Cricetulus griseus Wars1 (Tryptophan--tRNA ligase, cytoplasmic)

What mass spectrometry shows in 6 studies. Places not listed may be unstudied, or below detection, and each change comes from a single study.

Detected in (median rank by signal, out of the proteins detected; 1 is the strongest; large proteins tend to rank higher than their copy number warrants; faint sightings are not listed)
  CHO-K1 cells [rank 400 of 4400 (3 studies, 390 to 610)]
  V79 cells [rank 340 of 2200 (1 study)]
  CHO-K1GS cells [rank 1300 of 4700 (1 study)]

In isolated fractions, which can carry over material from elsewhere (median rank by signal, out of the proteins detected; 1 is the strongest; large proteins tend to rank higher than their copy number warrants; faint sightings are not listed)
  CHO cells, culture medium [rank 360 of 1400 (1 study)]

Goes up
  late death phase vs logarithmic phase, in CHO-K1 suspension cells from bioreactor cultures: 5.6x (n=2)

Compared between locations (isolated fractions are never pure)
  small extracellular vesicles vs soluble host cell protein, late death phase, in Cricetulus griseus CHO-K1 cells: quantified only in EV late death (n=2)